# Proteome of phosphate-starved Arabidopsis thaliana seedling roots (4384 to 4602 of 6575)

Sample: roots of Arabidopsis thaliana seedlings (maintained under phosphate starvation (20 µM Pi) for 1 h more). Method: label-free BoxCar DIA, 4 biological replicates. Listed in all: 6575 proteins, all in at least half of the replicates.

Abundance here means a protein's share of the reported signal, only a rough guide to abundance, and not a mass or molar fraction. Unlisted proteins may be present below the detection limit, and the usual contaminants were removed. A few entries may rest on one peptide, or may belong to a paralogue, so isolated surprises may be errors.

At1g29025 (Calcium-binding EF-hand family protein) [AT1G29025]: 15 ppm; At5g58480 (Glucan endo-1,3-beta-glucosidase 9) [Q9FGH4]: 15 ppm; PSRP2 (Small ribosomal subunit protein cS22) [Q8VYM4]: 15 ppm; At1g11390 (Protein kinase superfamily protein) [AT1G11390]: 15 ppm; DDI1 (Protein DNA-DAMAGE INDUCIBLE 1) [Q1EBV4]: 15 ppm; BOLA4 (Protein BOLA4, chloroplastic/mitochondrial) [Q9LF68]: 15 ppm; At1g18660 ((thale cress) hypothetical protein) [AT1G18660]: 15 ppm; SCPL45 (Serine carboxypeptidase-like 45) [Q93Y09]: 15 ppm, detected in 3 of 4; HXK2 (Hexokinase-2) [P93834]: 15 ppm; ERF1-1 (Eukaryotic peptide chain release factor subunit 1-1) [Q39097]: 15 ppm; At1g76200 (NADH dehydrogenase [ubiquinone] 1 beta subcomplex subunit 2) [Q8LDK3]: 15 ppm.
At2g29290 (Tropinone reductase homolog At2g29290) [Q9ZW13]: 15 ppm, detected in 3 of 4; OFUT39 (O-fucosyltransferase 39) [Q0WUZ5]: 15 ppm; At1g77530 (O-methyltransferase family protein) [AT1G77530]: 15 ppm; ELP1 (Elongator complex protein 1) [Q9FNA4]: 15 ppm; At1g02020 (Nitroreductase family protein) [AT1G02020]: 14 ppm; VPS60-2 (Vacuolar protein sorting-associated protein 60.2) [Q9FMC5]: 14 ppm; At3g62560 (small monomeric GTPase) [AT3G62560]: 14 ppm; At1g03350 (BSD domain-containing protein) [AT1G03350]: 14 ppm; At2g46260/POB1 (BTB/POZ domain-containing protein At2g46260) [O82343]: 14 ppm; SIA1 (Sialyltransferase-like protein 1) [Q8VZJ0]: 14 ppm; CYP71B29 (Cytochrome P450 71B29) [Q9SAE4]: 14 ppm.
NTRC (NADPH-dependent thioredoxin reductase 3) [O22229]: 14 ppm; RABG3B (Ras-related protein RABG3b) [O04157]: 14 ppm; UPL6 (E3 ubiquitin-protein ligase UPL6) [Q8RWB8]: 14 ppm; At5g59530 (1-aminocyclopropane-1-carboxylate oxidase homolog 11) [Q9LTH8]: 14 ppm; IWS1 (Protein IWS1 homolog 1) [F4ICK8]: 14 ppm; VPS35B (Vacuolar protein sorting-associated protein 35B) [F4I0P8]: 14 ppm; PRN2 (Pirin-like protein 2) [Q9ZW82]: 14 ppm; At3g27230 (At3g27230) [AT3G27230]: 14 ppm; At3g59480 (Probable fructokinase-4) [Q9M1B9]: 14 ppm; SAR1B (Small COPII coat GTPase SAR1B) [Q01474]: 14 ppm; CP2 (2-oxoglutarate and iron-dependent oxygenase domain-containing protein CP2) [P0DO23]: 14 ppm.
OPR1 (12-oxophytodienoate reductase 1) [Q8LAH7]: 14 ppm; HCS1 (Biotin--protein ligase 1, chloroplastic) [Q9SL92]: 14 ppm; At1g09910 (rhamnogalacturonan endolyase) [AT1G09910]: 14 ppm; GER1 (GDP-L-fucose synthase 1) [O49213]: 14 ppm; At1g71210 (Pentatricopeptide repeat-containing protein At1g71210, mitochondrial) [Q8GZA6]: 14 ppm; At3g12390 (Nascent polypeptide-associated complex subunit alpha-like protein 1) [Q9LHG9]: 14 ppm; SUC1 (Sucrose transport protein SUC1) [Q39232]: 14 ppm; COBL9 (COBRA-like protein 9) [Q9FJ13]: 14 ppm; VPS45 (Vacuolar protein sorting-associated protein 45 homolog) [O49048]: 14 ppm; At1g17710 (Inorganic pyrophosphatase 2) [Q9FZ62]: 14 ppm; AKR2B (Ankyrin repeat domain-containing protein 2B) [Q29Q26]: 14 ppm.
MBF1A (Multiprotein-bridging factor 1a) [Q9SJI8]: 14 ppm; At1g60710 (Probable aldo-keto reductase 4) [Q93ZN2]: 14 ppm; At1g77260 (Probable methyltransferase PMT10) [Q94KE1]: 14 ppm; At1g07210 (Small ribosomal subunit protein bS18c) [AT1G07210]: 14 ppm; VPS20.1 (Vacuolar protein sorting-associated protein 20 homolog 1) [Q8GXN6]: 14 ppm; SPL1/SPL12 (Squamosa promoter-binding-like protein 1) [Q9SMX9]: 14 ppm; CAT1 (Catalase-1) [Q96528]: 14 ppm; AT5G51410.1: 14 ppm; At3g18940 (Uncharacterized protein At3g18940) [AT3G18940]: 14 ppm; UGT73B2 (UDP-glucosyl transferase 73B2) [Q94C57]: 14 ppm; DEX1 (Protein DEFECTIVE IN EXINE FORMATION 1) [F4IYM4]: 14 ppm.
FAO4B (Long-chain-alcohol oxidase FAO4B) [Q94BP3]: 14 ppm; ACBP4 (Acyl-CoA-binding domain-containing protein 4) [Q9MA55]: 14 ppm; At3g27200 (At3g27200) [AT3G27200]: 14 ppm, detected in 3 of 4; IMK2 (Probably inactive leucine-rich repeat receptor-like protein kinase IMK2) [Q9SCT4]: 14 ppm; RPL7AB (Large ribosomal subunit protein eL8y) [Q9LZH9]: 14 ppm; NCS1 (Purine-uracil permease NCS1) [Q9LZD0]: 14 ppm, detected in 2 of 4; At5g24970 (Protein kinase superfamily protein) [AT5G24970]: 14 ppm, detected in 3 of 4; rpl14 (Large ribosomal subunit protein uL14c) [P56792]: 14 ppm; Mge2 (GrpE protein homolog 2, mitochondrial) [Q8LB47]: 14 ppm; CYP37 (Peptidyl-prolyl cis-trans isomerase CYP37, chloroplastic) [P82869]: 14 ppm; GC5 (Golgin candidate 5) [Q0WVL7]: 14 ppm.
WDR12 (Ribosome biogenesis protein WDR12 homolog) [Q9LF27]: 14 ppm; ETFQO (Electron transfer flavoprotein-ubiquinone oxidoreductase, mitochondrial) [O22854]: 14 ppm; SCY1 (Preprotein translocase subunit SCY1, chloroplastic) [Q38885]: 14 ppm; PTAC14 (Protein PLASTID TRANSCRIPTIONALLY ACTIVE 14) [Q84JF5]: 14 ppm, detected in 2 of 4; RIN4 (RPM1-interacting protein 4) [Q8GYN5]: 14 ppm; LRX3 (Leucine-rich repeat extensin-like protein 3) [Q9T0K5]: 14 ppm; At2g35450 (Uncharacterized protein At2g35450) [AT2G35450]: 14 ppm; LHCA4 (Chlorophyll a-b binding protein 4, chloroplastic) [P27521]: 14 ppm; ARAC1/APSR1/ARAC11/… (Rac-like GTP-binding protein ARAC1) [Q38902]: 14 ppm; FIM5 (Fimbrin-5) [Q9FKI0]: 14 ppm; CYP705A22 (Cytochrome P450 705A22) [Q9LJY5]: 14 ppm.
OXA1L (Mitochondrial inner membrane protein OXA1-like) [Q9SKD3]: 14 ppm; KEA1 (K(+) efflux antiporter 1, chloroplastic) [Q9ZTZ7]: 14 ppm; At2g35410 (Putative chloroplast RNA binding protein) [AT2G35410]: 14 ppm; RPL30C (Large ribosomal subunit protein eL30x) [Q9LSA3]: 14 ppm; APC2 (Anaphase-promoting complex subunit 2) [Q8H1U5]: 14 ppm; PEPR1 (Leucine-rich repeat receptor-like protein kinase PEPR1) [Q9SSL9]: 14 ppm; VPS2.1 (Vacuolar protein sorting-associated protein 2 homolog 1) [Q9SKI2]: 14 ppm; At4g32390 (Probable sugar phosphate/phosphate translocator At4g32390) [Q9SUV2]: 14 ppm; CCZ1A (Vacuolar fusion protein CCZ1 homolog A) [F4I2S4]: 14 ppm; IGMT4 (Indole glucosinolate O-methyltransferase 4) [Q9LPU8]: 14 ppm, detected in 3 of 4; CHX16 (Cation/H(+) antiporter 16) [Q1HDT3]: 14 ppm.
At4g39280 (Phenylalanine--tRNA ligase alpha subunit, cytoplasmic) [Q9T034]: 14 ppm; ENGASE2 (Cytosolic endo-beta-N-acetylglucosaminidase 2) [Q9SRL4]: 14 ppm; At2g39518 (CASP-like protein 4D2) [Q56X75]: 14 ppm; At3g19000 (2-oxoglutarate (2OG) and Fe(II)-dependent oxygenase superfamily protein) [AT3G19000]: 14 ppm; At3g59080 (Eukaryotic aspartyl protease family protein) [AT3G59080]: 14 ppm; ATE1 (Arginyl-tRNA--protein transferase 1) [Q9ZT48]: 14 ppm; ACA1 (Calcium-transporting ATPase 1) [Q37145]: 14 ppm; PUR2 (Phosphoribosylamine--glycine ligase, chloroplastic) [P52420]: 14 ppm; MAP65-1 (65-kDa microtubule-associated protein 1) [Q9FLP0]: 14 ppm; NFD5 (Small ribosomal subunit protein mS77 (rPPR2)) [Q8LEZ4]: 14 ppm; PME35 (Probable pectinesterase/pectinesterase inhibitor 35) [Q9LYT5]: 14 ppm.
At1g27090 ((thale cress) hypothetical protein) [AT1G27090]: 14 ppm; At2g24580 (Probable sarcosine oxidase) [Q9SJA7]: 14 ppm; At4g25730 (Putative rRNA methyltransferase) [AT4G25730]: 14 ppm; AT1G36390.1: 14 ppm; ABCI12 (Protein ABCI12, chloroplastic) [Q944H2]: 14 ppm; LTPG5 (Non-specific lipid transfer protein GPI-anchored 5) [Q9LJ86]: 14 ppm; At2g19490 (DNA repair protein recA homolog 3, mitochondrial) [Q9ZUP2]: 14 ppm; At4g22610 ((thale cress) hypothetical protein) [AT4G22610]: 14 ppm; DSP4 (Phosphoglucan phosphatase DSP4, chloroplastic) [Q9FEB5]: 14 ppm, detected in 3 of 4; RD19C (Probable cysteine protease RD19C) [Q9SUL1]: 14 ppm; LPA3 (Protein LPA3) [Q8H0W0]: 14 ppm.
WAKL17 (Wall-associated receptor kinase-like 17) [Q9M092]: 14 ppm; CIPK26 (CBL-interacting serine/threonine-protein kinase 26) [Q84VQ3]: 14 ppm; MAD1 (Mitotic spindle checkpoint protein MAD1) [Q9LTY1]: 14 ppm, detected in 3 of 4; APY5 (Probable apyrase 5) [Q6NQA8]: 13 ppm, detected in 3 of 4; PEX14 (Peroxisomal membrane protein PEX14) [Q9FXT6]: 13 ppm; At3g43540 (Initiation factor 4F subunit (DUF1350)) [AT3G43540]: 13 ppm; MFDX2 (Adrenodoxin-like protein 2, mitochondrial) [Q8S904]: 13 ppm; SWEETIE (Protein SWEETIE) [F4HRS2]: 13 ppm; PBE2 (Proteasome subunit beta type-5-B) [Q9LIP2]: 13 ppm; At4g18905 (Transducin/WD40 repeat-like superfamily protein) [AT4G18905]: 13 ppm; At1g13190 (F3F19.21 protein) [AT1G13190]: 13 ppm.
At5g11230 (Probable sugar phosphate/phosphate translocator At5g11230) [Q9LFN3]: 13 ppm, detected in 3 of 4; At2g04520 (Eukaryotic translation initiation factor 4C) [AT2G04520]: 13 ppm; At3g03060 (AAA+ ATPase domain-containing protein) [AT3G03060]: 13 ppm; GGCT2;3 (Gamma-glutamylcyclotransferase 2-3) [Q84QC1]: 13 ppm; At4g34412 (At4g34412) [AT4G34412]: 13 ppm; AT5G43310.1: 13 ppm, detected in 2 of 4; At5g52320 (CYP96A4) [AT5G52320]: 13 ppm, detected in 2 of 4; IVD (Isovaleryl-CoA dehydrogenase, mitochondrial) [Q9SWG0]: 13 ppm; LHCA3 (Photosystem I chlorophyll a/b-binding protein 3-1, chloroplastic) [Q9SY97]: 13 ppm; NHX2/NHX1 (Sodium/hydrogen exchanger 2) [Q56XP4]: 13 ppm; MCM5 (DNA replication licensing factor MCM5) [O80786]: 13 ppm.
EIF4G (Eukaryotic translation initiation factor 4G) [Q76E23]: 13 ppm; At3g47010 (Glycosyl hydrolase family protein) [AT3G47010]: 13 ppm; At2g40600 (Appr-1-p processing enzyme family protein) [AT2G40600]: 13 ppm; AT1G04130.1: 13 ppm, detected in 3 of 4; At1g19880 (Regulator of chromosome condensation (RCC1) family protein) [AT1G19880]: 13 ppm; GRXS16 (Bifunctional monothiol glutaredoxin-S16, chloroplastic) [Q8H7F6]: 13 ppm; AK3 (Aspartokinase 3, chloroplastic) [Q9S702]: 13 ppm; At4g06599 (Ubiquitin-like domain-containing CTD phosphatase) [Q8W3M6]: 13 ppm; XTH7 (Probable xyloglucan endotransglucosylase/hydrolase protein 7) [Q8LER3]: 13 ppm; SCPL20 (Serine carboxypeptidase-like 20) [Q8L7B2]: 13 ppm; At5g45170 (Haloacid dehalogenase-like hydrolase (HAD) superfamily protein) [AT5G45170]: 13 ppm.
BIG1 (Brefeldin A-inhibited guanine nucleotide-exchange protein 1) [F4JSZ5]: 13 ppm; A36 (Aspartic proteinase 36) [Q4V3D2]: 13 ppm; NF-YB11 (DNA polymerase II subunit B4) [Q9ZQH2]: 13 ppm; rpl23-A (Large ribosomal subunit protein uL23cz/uL23cy) [P61845]: 13 ppm, detected in 3 of 4; At1g05270 ((thale cress) hypothetical protein) [AT1G05270]: 13 ppm; At5g48370 (HotDog ACOT-type domain-containing protein) [AT5G48370]: 13 ppm; WIN2 (Probable protein phosphatase 2C 59) [Q8RXV3]: 13 ppm; SR1IP1 (BTB/POZ domain-containing protein SR1IP1) [Q66GP0]: 13 ppm; VAMP714 (Vesicle-associated membrane protein 714) [Q9FMR5]: 13 ppm; XTH32 (Probable xyloglucan endotransglucosylase/hydrolase protein 32) [Q9SJL9]: 13 ppm; At5g03900 (Uncharacterized protein At5g03900, chloroplastic) [Q8GW20]: 13 ppm.
VAMP724 (Vesicle-associated membrane protein 724) [O23429]: 13 ppm; CPRD49 (GDSL esterase/lipase CPRD49) [Q9SRM5]: 13 ppm; NDT2 (Nicotinamide adenine dinucleotide transporter 2, mitochondrial) [Q8RWA5]: 13 ppm; At5g46580 (Pentatricopeptide repeat-containing protein At5g46580, chloroplastic) [Q9LS25]: 13 ppm, detected in 3 of 4; At5g16210 (AT5g16210/T21H19_130) [AT5G16210]: 13 ppm; VPS53 (Vacuolar protein sorting-associated protein 53 A) [Q0WQF4]: 13 ppm; At5g18230 (Uncharacterized protein At5g18230) [AT5G18230]: 13 ppm; At2g43620 (Endochitinase At2g43620) [O22841]: 13 ppm; PTAC6 (PLASTID TRANSCRIPTIONALLY ACTIVE protein 6, chloroplastic) [Q9XI19]: 13 ppm; COG7 (Conserved oligomeric Golgi complex subunit 7) [Q9FGN0]: 13 ppm; UBA1A (UBP1-associated proteins 1A) [Q9SHZ6]: 13 ppm, detected in 3 of 4.
MED16 (Mediator of RNA polymerase II transcription subunit 16) [F4JGZ1]: 13 ppm; IPK (Isopentenyl phosphate kinase) [Q8H1F7]: 13 ppm; MORF1 (Multiple organellar RNA editing factor 1, mitochondrial) [O49429]: 13 ppm; HMGA (HMG-Y-related protein A) [Q43386]: 13 ppm; CYP97B3 (Cytochrome P450 97B3, chloroplastic) [O23365]: 13 ppm; At5g11910 (Alpha/beta-Hydrolases superfamily protein) [AT5G11910]: 13 ppm; NFD3 (Small ribosomal subunit protein uS11m) [Q8VZT8]: 13 ppm; At5g11330 (FAD-binding domain-containing protein) [AT5G11330]: 13 ppm; CYP21-2 (Peptidyl-prolyl cis-trans isomerase CYP21-2) [Q8L8W5]: 13 ppm; AT3G59820.1: 13 ppm; At2g20390 (Cytochrome oxidase complex assembly protein) [AT2G20390]: 13 ppm.
At3g19120 (AT3g19120/MVI11_3) [AT3G19120]: 13 ppm; At3g61200 (Thioesterase domain-containing protein) [AT3G61200]: 13 ppm; ALY3 (THO complex subunit 4C) [Q94EH8]: 13 ppm; NAGS1 (Probable amino-acid acetyltransferase NAGS1, chloroplastic) [Q84JF4]: 13 ppm; At3g07000 (Zinc finger PHD-type domain-containing protein) [AT3G07000]: 13 ppm; RPL31 (Large ribosomal subunit protein bL31c) [Q9FWS4]: 13 ppm; AT3G56430.1: 13 ppm; At4g13730 (Ypt/Rab-GAP domain of gyp1p superfamily protein) [AT4G13730]: 13 ppm; PFD3 (Prefoldin subunit 3) [P57741]: 13 ppm, detected in 3 of 4; At5g24690 (Uncharacterized protein At5g24690) [AT5G24690]: 13 ppm; SRF7 (Protein STRUBBELIG-RECEPTOR FAMILY 7) [Q9LUL4]: 13 ppm.
At4g22214 (Defensin-like protein 99) [Q7X6T3]: 13 ppm; AT1G25260.1: 13 ppm; ATO (Splicing factor SF3a60 homolog) [Q9FG01]: 13 ppm; PAP24 (Probable inactive purple acid phosphatase 24) [Q8H1R2]: 13 ppm; PDS5C (Sister chromatid cohesion protein PDS5 homolog C) [Q8GUP3]: 13 ppm; At2g38000 (Chaperone protein dnaJ-like protein) [AT2G38000]: 13 ppm; SR (Serine racemase) [Q2PGG3]: 13 ppm; At3g12640 (RNA binding (RRM/RBD/RNP motifs) family protein) [AT3G12640]: 13 ppm; At5g38660 (Uncharacterized protein At5g38660) [AT5G38660]: 13 ppm; AT5G09840.1: 13 ppm; ACL5 (Thermospermine synthase ACAULIS5) [Q9S7X6]: 13 ppm.
AL4 (PHD finger protein ALFIN-LIKE 4) [O81488]: 13 ppm; TUBB6 (Tubulin beta-6 chain) [P29514]: 13 ppm; TOC90 (Translocase of chloroplast 90, chloroplastic) [Q6S5G3]: 13 ppm; TUBB1 (Tubulin beta-1 chain) [P12411]: 13 ppm; TBL39 (Protein trichome birefringence-like 39) [Q9SIN2]: 13 ppm; CHUP1 (Protein CHUP1, chloroplastic) [Q9LI74]: 13 ppm, detected in 3 of 4; STP7 (Sugar transport protein 7) [O04249]: 13 ppm; EMB2761 (Threonine--tRNA ligase, chloroplastic/mitochondrial 2) [F4IFC5]: 13 ppm; At4g32050 (Neurochondrin family protein) [AT4G32050]: 13 ppm; SNX2A (Sorting nexin 2A) [Q8L5Z7]: 13 ppm, detected in 3 of 4; WHY2 (Single-stranded DNA-binding protein WHY2, mitochondrial) [Q8VYF7]: 13 ppm.
JMJ13 (Lysine-specific demethylase JMJ13) [F4KIX0]: 12 ppm; LDL1 (Lysine-specific histone demethylase 1 homolog 1) [Q8VXV7]: 12 ppm; P4H7 (Probable prolyl 4-hydroxylase 7) [Q8L970]: 12 ppm; At1g31160 (HINT 2) [AT1G31160]: 12 ppm; At3g24180 (Non-lysosomal glucosylceramidase) [AT3G24180]: 12 ppm; AT3G28290.1: 12 ppm; rps2 (Small ribosomal subunit protein uS2c) [P56797]: 12 ppm, detected in 3 of 4; At5g66090 (Cell wall integrity/stress response component) [AT5G66090]: 12 ppm; RAP74 (Transcription initiation factor IIF subunit alpha) [Q9SU25]: 12 ppm; NOP5-1 (Probable nucleolar protein 5-1) [O04658]: 12 ppm.